Uncharacterized protein (EEF1E1), Sus scrofa

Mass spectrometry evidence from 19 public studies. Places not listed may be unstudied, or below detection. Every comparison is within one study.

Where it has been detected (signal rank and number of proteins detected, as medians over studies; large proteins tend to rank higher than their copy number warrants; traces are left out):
cecum: rank 590 of 3500 (1 study)
stomach pylorus: rank 580 of 3000 (1 study)
ileum: rank 650 of 3300 (1 study)
jejunum: rank 680 of 3500 (1 study)
duodenum: rank 720 of 3500 (1 study)
distal colon: rank 720 of 3200 (1 study)
proximal colon: rank 790 of 3500 (1 study)
pancreas: rank 1200 of 6500 (2 studies, 780 to 1600)
pancreatic ductal organoids: rank 1400 of 8300 (1 study)
IPEC-J2 cells (Sus scrofa with Salmonella enterica): rank 790 of 2100 (1 study)
IPEC-J2 cells: rank 970 of 2000 (1 study)
vocal fold: rank 860 of 1600 (1 study)
sperm: rank 970 of 1800 (1 study)
anterior pituitary cells: rank 1900 of 6400 (1 study)
lung: rank 1900 of 6100 (1 study)
breast: rank 1200 of 2200 (1 study)
pituitary gland: rank 2000 of 6400 (1 study)
left atrium: rank 2000 of 5200 (1 study)
right atrium: rank 2000 of 5200 (1 study)
peripheral blood mononuclear cells: rank 1600 of 2800 (1 study)
skeletal muscle: rank 1700 of 3000 (1 study)
artery: rank 1400 of 2100 (1 study)
left ventricle: rank 2300 of 5000 (1 study)
endometrium: rank 2500 of 5100 (1 study)
right ventricle: rank 2500 of 5000 (1 study)
heart left ventricle: rank 2100 of 3500 (1 study)
longissimus dorsi muscle: rank 2600 of 5100 (1 study)
cerebral cortex: rank 2600 of 4600 (1 study)
caudate nucleus: rank 2900 of 5100 (1 study)
liver: rank 3100 of 5600 (1 study)